PA14_11370 (Putative lipoprotein), Pseudomonas aeruginosa [A0A0H2ZFU7]

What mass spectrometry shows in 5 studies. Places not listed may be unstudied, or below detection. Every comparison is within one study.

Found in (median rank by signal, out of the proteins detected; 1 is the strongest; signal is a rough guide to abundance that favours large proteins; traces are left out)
cultured cells [#1500 of 2600 (5 studies, 620 to 2400)]

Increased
nutrient-replete growth vs 48 h nitrogen starvation, in Pseudomonas aeruginosa UCBPP-PA14 cells in MOPS minimal medium: 2.2× (n=4)

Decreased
24 h carbon starvation (after nitrogen starvation) vs 48 h nitrogen starvation, in Pseudomonas aeruginosa UCBPP-PA14 cells in MOPS minimal medium: 2.8× (n=4)